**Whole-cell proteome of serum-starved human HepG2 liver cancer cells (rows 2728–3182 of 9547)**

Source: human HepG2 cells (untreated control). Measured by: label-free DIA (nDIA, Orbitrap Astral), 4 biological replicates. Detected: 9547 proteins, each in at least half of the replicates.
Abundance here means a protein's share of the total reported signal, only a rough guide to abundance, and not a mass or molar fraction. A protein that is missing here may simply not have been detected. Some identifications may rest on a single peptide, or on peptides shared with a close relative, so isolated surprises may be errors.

Symbol	Name	Amount (ppm)
ABCC1	Multidrug resistance-associated protein 1	51
NDUFAF7	Protein arginine methyltransferase NDUFAF7, mitochondrial	51
SYNJ2	Synaptojanin-2	51
TBCC	Tubulin-specific chaperone C	51
GGT1	Glutathione hydrolase 1 proenzyme	51
PAXX	Protein PAXX	51
UBXN7	UBX domain-containing protein 7	51
ARHGEF1	Rho guanine nucleotide exchange factor 1	51
TESC	Calcineurin B homologous protein 3	51
WDR11	WD repeat-containing protein 11	51
SLC7A2	Cationic amino acid transporter 2	51
ABCB10	ATP-binding cassette sub-family B member 10, mitochondrial	51
SCYL2	SCY1-like protein 2	51
ARL6IP1	ADP-ribosylation factor-like protein 6-interacting protein 1	51
PIN1	Peptidyl-prolyl cis-trans isomerase NIMA-interacting 1	50
CCDC51	Mitochondrial potassium channel	50
GGCX	Vitamin K-dependent gamma-carboxylase	50
MAP2K3	Dual specificity mitogen-activated protein kinase kinase 3	50
SPAG7	Sperm-associated antigen 7	50
BID	BH3-interacting domain death agonist	50
THBS1	Thrombospondin-1	50
NIT1	Deaminated glutathione amidase	50
CAPN2	Calpain-2 catalytic subunit	50
ANKFY1	Rabankyrin-5	50
CFAP20	Cilia- and flagella-associated protein 20	50
ITGB5	Integrin beta-5	50
HSD17B8	(3R)-3-hydroxyacyl-CoA dehydrogenase	50
KLB	Beta-klotho	50
CDK5RAP3	CDK5 regulatory subunit-associated protein 3	50
FUCA1	Tissue alpha-L-fucosidase	50
TMEM30A	Cell cycle control protein 50A	50
RAP1A	Ras-related protein Rap-1A	50
MORF4L2	Mortality factor 4-like protein 2	50
POLR2G	DNA-directed RNA polymerase II subunit RPB7	50
PCBP3	Poly(rC)-binding protein 3	50
LACTB2	Endoribonuclease LACTB2	50
DNMT1	DNA (cytosine-5)-methyltransferase 1	50
AKAP1	A-kinase anchor protein 1, mitochondrial	50
PICALM	Phosphatidylinositol-binding clathrin assembly protein	50
RARS2	Probable arginine--tRNA ligase, mitochondrial	50
CPSF2	Cleavage and polyadenylation specificity factor subunit 2	50
PHYHIP	Phytanoyl-CoA hydroxylase-interacting protein	50
MAP2K1	Dual specificity mitogen-activated protein kinase kinase 1	50
ATL2	Atlastin-2	50
TBCE	Tubulin-specific chaperone E	50
ABCF3	ATP-binding cassette sub-family F member 3	50
MCCC1	Methylcrotonoyl-CoA carboxylase subunit alpha, mitochondrial	50
BDH2	Dehydrogenase/reductase SDR family member 6	50
MRPS11	Small ribosomal subunit protein uS11m	49
FOXK1	Forkhead box protein K1	49
SERPINA3	Alpha-1-antichymotrypsin	49
ABCB1	ATP-dependent translocase ABCB1	49
PEX14	Peroxisomal membrane protein PEX14	49
SORT1	Sortilin	49
NUP188	Nucleoporin NUP188	49
DR1	Protein Dr1	49
NRBP1	Nuclear receptor-binding protein	49
DHX16	Pre-mRNA-splicing factor ATP-dependent RNA helicase DHX16	49
OSBP2	Oxysterol-binding protein 2	49
LYAR	Cell growth-regulating nucleolar protein	49
RRP15	RRP15-like protein	49
SPTLC1	Serine palmitoyltransferase 1	49
CHMP1A	Charged multivesicular body protein 1a	49
PHPT1	14 kDa phosphohistidine phosphatase	49
DRG2	Developmentally-regulated GTP-binding protein 2	49
GTF3C2	General transcription factor 3C polypeptide 2	49
MYO1E	Unconventional myosin-Ie	49
PUM1	Pumilio homolog 1	49
METTL3	N(6)-adenosine-methyltransferase catalytic subunit METTL3	49
EXOSC9	Exosome complex component RRP45	49
GOLPH3	Golgi phosphoprotein 3	49
CDH2	Cadherin-2	49
OGFOD1	Prolyl 3-hydroxylase OGFOD1	49
VPS28	Vacuolar protein sorting-associated protein 28 homolog	49
SCAMP2	Secretory carrier-associated membrane protein 2	49
POLR2H	DNA-directed RNA polymerases I, II, and III subunit RPABC3	49
ADD3	Gamma-adducin	49
NSUN5	28S rRNA (cytosine-C(5))-methyltransferase	48
YIPF5	Protein YIPF5	48
EI24	Etoposide-induced protein 2.4 homolog	48
PM20D2	Xaa-Arg dipeptidase	48
LEMD3	Inner nuclear membrane protein Man1	48
MRM3	rRNA methyltransferase 3, mitochondrial	48
OSBPL10	Oxysterol-binding protein-related protein 10	48
SIRT5	NAD-dependent protein deacylase sirtuin-5, mitochondrial	48
PDCL3	Phosducin-like protein 3	48
HEXIM1	Protein HEXIM1	48
NCAPG	Condensin complex subunit 3	48
P3H2	Prolyl 3-hydroxylase 2	48
UBE2Z	Ubiquitin-conjugating enzyme E2 Z	48
GTF3C4	General transcription factor 3C polypeptide 4	48
ZCCHC8	Zinc finger CCHC domain-containing protein 8	48
CCN1	CCN family member 1	48
CDC42EP4	Cdc42 effector protein 4	48
MYEF2	Myelin expression factor 2	48
WDR82	WD repeat-containing protein 82	48
DHODH	Dihydroorotate dehydrogenase (quinone), mitochondrial	48
MRPS5	Small ribosomal subunit protein uS5m	48
MRPS14	Small ribosomal subunit protein uS14m	48
EMC4	ER membrane protein complex subunit 4	48
SRRM1	Serine/arginine repetitive matrix protein 1	48
NOTUM	Palmitoleoyl-protein carboxylesterase NOTUM	48
SMN1	Survival motor neuron protein	48
MATK	Megakaryocyte-associated tyrosine-protein kinase	48
DDX54	ATP-dependent RNA helicase DDX54	48
ARL2BP	ADP-ribosylation factor-like protein 2-binding protein	48
UBE2H	Ubiquitin-conjugating enzyme E2 H	48
SCYL1	N-terminal kinase-like protein	48
TXNDC9	Thioredoxin domain-containing protein 9	48
TIMM8B	Mitochondrial import inner membrane translocase subunit Tim8 B	48
GATD1	Glutamine amidotransferase-like class 1 domain-containing protein 1	48
LIMS1	LIM and senescent cell antigen-like-containing domain protein 1	48
RELA	Transcription factor p65	48
NELFA	Negative elongation factor A	48
PRP4K	Serine/threonine-protein kinase PRP4 homolog	48
TATDN1	Deoxyribonuclease TATDN1	47
TP53BP1	TP53-binding protein 1	47
MKI67	Proliferation marker protein Ki-67	47
GPKOW	G-patch domain and KOW motifs-containing protein	47
NID1	Nidogen-1	47
RCOR1	REST corepressor 1	47
GALNT12	Polypeptide N-acetylgalactosaminyltransferase 12	47
SLC29A1	Equilibrative nucleoside transporter 1	47
VAC14	Protein VAC14 homolog	47
POLR2K	DNA-directed RNA polymerases I, II, and III subunit RPABC4	47
MRPL55	Large ribosomal subunit protein mL55	47
NEDD4L	E3 ubiquitin-protein ligase NEDD4-like	47
TRMT5	tRNA (guanine(37)-N(1))-methyltransferase	47
PRKAA1	5'-AMP-activated protein kinase catalytic subunit alpha-1	47
RWDD1	RWD domain-containing protein 1	47
CCDC22	Coiled-coil domain-containing protein 22	47
ASCC2	Activating signal cointegrator 1 complex subunit 2	47
SKIC2	Superkiller complex protein 2	47
BCL2L1	Bcl-2-like protein 1	47
RBBP5	Retinoblastoma-binding protein 5	47
TMTC3	Protein O-mannosyl-transferase TMTC3	47
TAMM41	Phosphatidate cytidylyltransferase, mitochondrial	47
LRP1	Prolow-density lipoprotein receptor-related protein 1	47
TRIQK	Triple QxxK/R motif-containing protein	47
TSPAN13	Tetraspanin-13	47
PTGR1	Prostaglandin reductase 1	47
AKR7L	Aflatoxin B1 aldehyde reductase member 4	47
SERPINB7	Serpin B7	47
SRPK2	SRSF protein kinase 2	47
ADH4	All-trans-retinol dehydrogenase [NAD(+)] ADH4	47
GTF3C1	General transcription factor 3C polypeptide 1	47
RPS19BP1	Active regulator of SIRT1	46
SDF2	Stromal cell-derived factor 2	46
RBM5	RNA-binding protein 5	46
FAHD2A	Oxaloacetate tautomerase FAHD2A, mitochondrial	46
SURF6	Surfeit locus protein 6	46
UTP25	U3 small nucleolar RNA-associated protein 25 homolog	46
SQLE	Squalene monooxygenase	46
PIP4P1	Type 1 phosphatidylinositol 4,5-bisphosphate 4-phosphatase	46
IFT25	Intraflagellar transport protein 25 homolog	46
NOSIP	Nitric oxide synthase-interacting protein	46
USP4	Ubiquitin carboxyl-terminal hydrolase 4	46
RAP2B	Ras-related protein Rap-2b	46
SMPD4	Sphingomyelin phosphodiesterase 4	46
GHDC	GH3 domain-containing protein	46
NELFCD	Negative elongation factor C/D	46
AGFG2	Arf-GAP domain and FG repeat-containing protein 2	46
POGLUT1	Protein O-glucosyltransferase 1	46
ARMC8	Armadillo repeat-containing protein 8	46
MCAM	Cell surface glycoprotein MUC18	46
TRMT1	tRNA (guanine(26)-N(2))-dimethyltransferase	46
DIP2B	Disco-interacting protein 2 homolog B	46
SHTN1	Shootin-1	46
SEC24B	Protein transport protein Sec24B	46
CPT2	Carnitine O-palmitoyltransferase 2, mitochondrial	46
TRAPPC1	Trafficking protein particle complex subunit 1	46
CUL2	Cullin-2	46
NUDT9	ADP-ribose pyrophosphatase, mitochondrial	46
SPOUT1	28S rRNA (uridine-N(3))-methyltransferase	46
TRIP11	Thyroid receptor-interacting protein 11	46
LIG1	DNA ligase 1	46
CDK5	Cyclin-dependent kinase 5	46
TOLLIP	Toll-interacting protein	46
POGLUT3	Protein O-glucosyltransferase 3	46
PIGU	GPI-anchor transamidase component PIGU	46
DDX41	Probable ATP-dependent RNA helicase DDX41	46
BRD4	Bromodomain-containing protein 4	46
EMC8	ER membrane protein complex subunit 8	45
GUSB	Beta-glucuronidase	45
YRDC	Threonylcarbamoyl-AMP synthase	45
RAB6D	Ras-related protein Rab-6D	45
HDGFL3	Hepatoma-derived growth factor-related protein 3	45
PEG10	Retrotransposon-derived protein PEG10	45
LRWD1	Leucine-rich repeat and WD repeat-containing protein 1	45
MT-CYB	Cytochrome b	45
ABHD11	sn-1-specific diacylglycerol lipase ABHD11	45
ABI2	Abl interactor 2	45
NGDN	Neuroguidin	45
MVP	Major vault protein	45
ZRANB2	Zinc finger Ran-binding domain-containing protein 2	45
POLR3E	DNA-directed RNA polymerase III subunit RPC5	45
ZNF140	Zinc finger protein 140	45
PSME4	Proteasome activator complex subunit 4	45
GATAD2A	Transcriptional repressor p66-alpha	45
NKRF	NF-kappa-B-repressing factor	45
STX12	Syntaxin-12	45
MOB4	MOB-like protein phocein	45
TCAF1	TRPM8 channel-associated factor 1	45
MINPP1	Multiple inositol polyphosphate phosphatase 1	45
IRGQ	Immunity-related GTPase family Q protein	45
SYNE3	Nesprin-3	45
ERGIC3	Endoplasmic reticulum-Golgi intermediate compartment protein 3	45
MFF	Mitochondrial fission factor	45
POLA1	DNA polymerase alpha catalytic subunit	45
CERS2	Ceramide synthase 2	45
CIAO1	Probable cytosolic iron-sulfur protein assembly protein CIAO1	45
NOP14	Nucleolar protein 14	45
FKBP8	Peptidyl-prolyl cis-trans isomerase FKBP8	45
DENND10P1	Putative DENN domain-containing protein 10 B	45
ALG3	Dol-P-Man:Man(5)GlcNAc(2)-PP-Dol alpha-1,3-mannosyltransferase	45
TRIM47	E3 ubiquitin-protein ligase TRIM47	45
FASTKD2	FAST kinase domain-containing protein 2, mitochondrial	45
TMEM14C	Transmembrane protein 14C	45
PRKCD	Protein kinase C delta type	45
MGAT1	Alpha-1,3-mannosyl-glycoprotein 2-beta-N-acetylglucosaminyltransferase	45
CWF19L1	CWF19-like protein 1	45
NAA10	N-alpha-acetyltransferase 10	45
SDC4	Syndecan-4	45
USP8	Ubiquitin carboxyl-terminal hydrolase 8	45
CAMK2G	Calcium/calmodulin-dependent protein kinase type II subunit gamma	45
INTS11	Integrator complex subunit 11	45
B3GAT3	Galactosylgalactosylxylosylprotein 3-beta-glucuronosyltransferase 3	45
STX5	Syntaxin-5	45
DCK	Deoxycytidine kinase	45
HS2ST1	Heparan sulfate 2-O-sulfotransferase 1	45
UBE3A	Ubiquitin-protein ligase E3A	45
MTPAP	Poly(A) RNA polymerase, mitochondrial	45
UBA5	Ubiquitin-like modifier-activating enzyme 5	45
RIOX1	Ribosomal oxygenase 1	45
SORL1	Sortilin-related receptor	45
TOR1AIP2	Torsin-1A-interacting protein 2	45
FAM50A	Protein FAM50A	44
PLXNB2	Plexin-B2	44
MRPS6	Small ribosomal subunit protein bS6m	44
PARD3	Partitioning defective 3 homolog	44
CTSL	Procathepsin L	44
COA3	Cytochrome c oxidase assembly factor 3 homolog, mitochondrial	44
MTA3	Metastasis-associated protein MTA3	44
VARS2	Valine--tRNA ligase, mitochondrial	44
PGC	Gastricsin	44
CTR9	RNA polymerase-associated protein CTR9 homolog	44
SMARCE1	SWI/SNF-related matrix-associated actin-dependent regulator of chromatin subfamily E member 1	44
CHMP5	Charged multivesicular body protein 5	44
TMEM167A	Protein kish-A	44
PSMG2	Proteasome assembly chaperone 2	44
P3H3	Prolyl 3-hydroxylase 3	44
PBRM1	Protein polybromo-1	44
UBLCP1	Ubiquitin-like domain-containing CTD phosphatase 1	44
CDK16	Cyclin-dependent kinase 16	44
RBM19	Probable RNA-binding protein 19	44
SCAMP1	Secretory carrier-associated membrane protein 1	44
SLC4A1AP	Kanadaptin	44
APIP	Methylthioribulose-1-phosphate dehydratase	44
MTTP	Microsomal triglyceride transfer protein large subunit	44
HEATR3	HEAT repeat-containing protein 3	44
DDX28	Probable ATP-dependent RNA helicase DDX28	44
HDHD2	Haloacid dehalogenase-like hydrolase domain-containing protein 2	44
HS1BP3	HCLS1-binding protein 3	44
TLE1	Transducin-like enhancer protein 1	44
ATP5IF1	ATPase inhibitor, mitochondrial	44
MRPL33	Large ribosomal subunit protein bL33m	44
EIPR1	EARP and GARP complex-interacting protein 1	44
PCCA	Propionyl-CoA carboxylase alpha chain, mitochondrial	44
FLAD1	FAD synthase	44
ORM2	Alpha-1-acid glycoprotein 2	44
LPCAT2	Lysophosphatidylcholine acyltransferase 2	44
EXOSC1	Exosome complex component CSL4	44
RABEPK	Rab9 effector protein with kelch motifs	44
MIA3	Transport and Golgi organization protein 1 homolog	44
AGT	Angiotensinogen	44
GAMT	Guanidinoacetate N-methyltransferase	44
RDH13	Retinol dehydrogenase 13	44
CYRIA	CYFIP-related Rac1 interactor A	44
CHD8	Chromodomain-helicase-DNA-binding protein 8	44
WASF2	Actin-binding protein WASF2	44
GTF2A1	Transcription initiation factor IIA subunit 1	44
APLP2	Amyloid beta precursor like protein 2	44
UBL4A	Ubiquitin-like protein 4A	43
USP15	Ubiquitin carboxyl-terminal hydrolase 15	43
DDX24	ATP-dependent RNA helicase DDX24	43
GRB7	Growth factor receptor-bound protein 7	43
OGA	Protein O-GlcNAcase	43
TBC1D24	TBC1 domain family member 24	43
LSG1	Large subunit GTPase 1 homolog	43
ZMYND8	MYND-type zinc finger-containing chromatin reader ZMYND8	43
ARHGEF10L	Rho guanine nucleotide exchange factor 10-like protein	43
AGPAT3	1-acyl-sn-glycerol-3-phosphate acyltransferase gamma	43
VPS26B	Vacuolar protein sorting-associated protein 26B	43
OTUD6B	Deubiquitinase OTUD6B	43
APP	Amyloid-beta precursor protein	43
HARS2	Histidine--tRNA ligase, mitochondrial	43
QPCTL	Glutaminyl-peptide cyclotransferase-like protein	43
AACS	Acetoacetyl-CoA synthetase	43
DHX38	Pre-mRNA-splicing factor ATP-dependent RNA helicase PRP16	43
RAB3GAP1	Rab3 GTPase-activating protein catalytic subunit	43
FDX1	Adrenodoxin, mitochondrial	43
MCAT	Malonyl-CoA-acyl carrier protein transacylase, mitochondrial	43
PTK2	Focal adhesion kinase 1	43
TFIP11	Tuftelin-interacting protein 11	43
UBE2D3	Ubiquitin-conjugating enzyme E2 D3	43
LTV1	Protein LTV1 homolog	43
AP1S1	AP-1 complex subunit sigma-1A	43
RAB23	Ras-related protein Rab-23	43
ERLEC1	Endoplasmic reticulum lectin 1	43
MEMO1	Protein MEMO1	43
CASP7	Caspase-7	43
ABCB7	Iron-sulfur clusters transporter ABCB7, mitochondrial	43
SWAP70	Switch-associated protein 70	43
BCL2L13	Bcl-2-like protein 13	43
BDH1	D-beta-hydroxybutyrate dehydrogenase, mitochondrial	43
CWC22	Pre-mRNA-splicing factor CWC22 homolog	43
CIAO2B	Cytosolic iron-sulfur assembly component 2B	43
KIAA2013	Uncharacterized protein KIAA2013	43
EDC3	Enhancer of mRNA-decapping protein 3	43
ARAP1	Arf-GAP with Rho-GAP domain, ANK repeat and PH domain-containing protein 1	43
YIF1A	Protein YIF1A	43
TACC1	Transforming acidic coiled-coil-containing protein 1	43
FRG1	Protein FRG1	42
TBC1D23	TBC1 domain family member 23	42
SKIC8	Superkiller complex protein 8	42
RBM27	RNA-binding protein 27	42
DHX36	ATP-dependent DNA/RNA helicase DHX36	42
NDC1	Nucleoporin NDC1	42
ACSF3	Malonate--CoA ligase ACSF3, mitochondrial	42
GLMN	Glomulin	42
MARCHF5	E3 ubiquitin-protein ligase MARCHF5	42
SKIC3	Superkiller complex protein 3	42
RING1	E3 ubiquitin-protein ligase RING1	42
SLC38A5	Sodium-coupled neutral amino acid transporter 5	42
MTM1	Myotubularin	42
MLYCD	Malonyl-CoA decarboxylase, mitochondrial	42
CEMIP2	Cell surface hyaluronidase CEMIP2	42
STAM	Signal transducing adapter molecule 1	42
ELP2	Elongator complex protein 2	42
FER1L4	Fer-1-like protein 4	42
GDF15	Growth/differentiation factor 15	42
MFAP1	Microfibrillar-associated protein 1	42
STRIP1	Striatin-interacting protein 1	42
YME1L1	ATP-dependent zinc metalloprotease YME1L1	42
RWDD4	RWD domain-containing protein 4	42
HECTD4	Probable E3 ubiquitin-protein ligase HECTD4	42
NDUFV3	NADH dehydrogenase [ubiquinone] flavoprotein 3, mitochondrial	42
WDR33	pre-mRNA 3' end processing protein WDR33	42
POGZ	Pogo transposable element with ZNF domain	42
CCDC12	Coiled-coil domain-containing protein 12	42
RB1	Retinoblastoma-associated protein	42
BCKDK	Branched-chain alpha-ketoacid dehydrogenase kinase	42
TMEM177	Transmembrane protein 177	42
COMMD2	COMM domain-containing protein 2	42
SPIN1	Spindlin-1	42
TAGLN	Transgelin	42
TUBGCP2	Gamma-tubulin complex component 2	41
PIK3C2A	Phosphatidylinositol 4-phosphate 3-kinase C2 domain-containing subunit alpha	41
PEX11B	Peroxisomal membrane protein 11B	41
MRPL18	Large ribosomal subunit protein uL18m	41
MED1	Mediator of RNA polymerase II transcription subunit 1	41
RUFY1	RUN and FYVE domain-containing protein 1	41
STXBP2	Syntaxin-binding protein 2	41
POLR1A	DNA-directed RNA polymerase I subunit RPA1	41
LMO7	LIM domain only protein 7	41
PPM1B	Protein phosphatase 1B	41
MIPEP	Mitochondrial intermediate peptidase	41
MPG	DNA-3-methyladenine glycosylase	41
WFS1	Wolframin	41
MTIF2	Translation initiation factor IF-2, mitochondrial	41
OAS3	2'-5'-oligoadenylate synthase 3	41
GSTA1	Glutathione S-transferase A1	41
PLAA	Phospholipase A-2-activating protein	41
PIGS	GPI-anchor transamidase component PIGS	41
ARRB1	Beta-arrestin-1	41
EIF2B2	Translation initiation factor eIF2B subunit beta	41
SLC12A4	Solute carrier family 12 member 4	41
COX6A1	Cytochrome c oxidase subunit 6A1, mitochondrial	41
CHRAC1	Chromatin accessibility complex protein 1	41
RSL24D1	Probable ribosome biogenesis protein RLP24	41
GOLGA5	Golgin subfamily A member 5	41
MAGED2	Melanoma-associated antigen D2	41
CWC15	Spliceosome-associated protein CWC15 homolog	41
POLR1E	DNA-directed RNA polymerase I subunit RPA49	41
PELO	Protein pelota homolog	41
PPP2R5E	Serine/threonine-protein phosphatase 2A 56 kDa regulatory subunit epsilon isoform	41
APOO	MICOS complex subunit MIC26	41
SLK	STE20-like serine/threonine-protein kinase	41
NBAS	NBAS subunit of NRZ tethering complex	41
ANAPC7	Anaphase-promoting complex subunit 7	41
LPCAT1	Lysophosphatidylcholine acyltransferase 1	41
PHIP	PH-interacting protein	41
LARP7	La-related protein 7	41
POLR3A	DNA-directed RNA polymerase III subunit RPC1	41
FADS2	Acyl-CoA 6-desaturase	41
LGALSL	Galectin-related protein	41
MRPL30	Large ribosomal subunit protein uL30m	41
SLC30A1	Proton-coupled zinc antiporter SLC30A1	41
MRPS12	Small ribosomal subunit protein uS12m	40
PNPLA6	Patatin-like phospholipase domain-containing protein 6	40
HGH1	Protein HGH1 homolog	40
WDR4	tRNA (guanine-N(7)-)-methyltransferase non-catalytic subunit WDR4	40
MMGT1	ER membrane protein complex subunit 5	40
PRIM2	DNA primase large subunit	40
RRAGD	Ras-related GTP-binding protein D	40
NDUFB6	NADH dehydrogenase [ubiquinone] 1 beta subcomplex subunit 6	40
RRAS2	Ras-related protein R-Ras2	40
GADD45GIP1	Large ribosomal subunit protein mL64	40
MGAT2	Alpha-1,6-mannosyl-glycoprotein 2-beta-N-acetylglucosaminyltransferase	40
HLA-B	HLA class I histocompatibility antigen, B alpha chain	40
TRIM33	E3 ubiquitin-protein ligase TRIM33	40
TMEM87A	Transmembrane protein 87A	40
KGD4	Alpha-ketoglutarate dehydrogenase component 4	40
NMD3	60S ribosomal export protein NMD3	40
C8orf82	UPF0598 protein C8orf82	40
DNAJC19	Mitochondrial import inner membrane translocase subunit TIM14	40
TRMT11	tRNA (guanine(10)-N(2))-methyltransferase TRMT11	40
CKM	Creatine kinase M-type	40
GOLM2	Protein GOLM2	40
SULT1A3/SULT1A4	Sulfotransferase 1A3	40
PBXIP1	Pre-B-cell leukemia transcription factor-interacting protein 1	40
ZFR	Zinc finger RNA-binding protein	40
DUSP9	Dual specificity protein phosphatase 9	40
SLC44A1	Choline transporter-like protein 1	40
ORMDL1	ORM1-like protein 1	40
CRNKL1	Crooked neck-like protein 1	40
APOL2	Apolipoprotein L2	40
RNF2	E3 ubiquitin-protein ligase RING2	40
BNIP1	Vesicle transport protein SEC20	40
TIPRL	TIP41-like protein	40
SH3BP4	SH3 domain-binding protein 4	40
CSNK1D	Casein kinase I isoform delta	40
APPL1	DCC-interacting protein 13-alpha	40
ACTR1B	Beta-centractin	40
IRF3	Interferon regulatory factor 3	40
GPN1	GPN-loop GTPase 1	40
FUCA2	Plasma alpha-L-fucosidase	40
CNPY3	Protein canopy homolog 3	40
ARG2	Arginase-2, mitochondrial	40
FMR1	Fragile X messenger ribonucleoprotein 1	40
CMTR1	Cap-specific mRNA (nucleoside-2'-O-)-methyltransferase 1	40
ITGAE	Integrin alpha-E	40
PUS10	tRNA pseudouridine synthase Pus10	40
LANCL2	LanC-like protein 2	40
TIMM21	Mitochondrial import inner membrane translocase subunit Tim21	40
SENP3	Sentrin-specific protease 3	40
YY1	Transcriptional repressor protein YY1	40
MAP1S	Microtubule-associated protein 1S	40
MED20	Mediator of RNA polymerase II transcription subunit 20	39
RPTOR	Regulatory-associated protein of mTOR	39
COQ6	Ubiquinone biosynthesis monooxygenase COQ6, mitochondrial	39
FAM114A1	Protein NOXP20	39
AKAP8L	A-kinase anchor protein 8-like	39
ANO6	Anoctamin-6	39
DOCK7	Dedicator of cytokinesis protein 7	39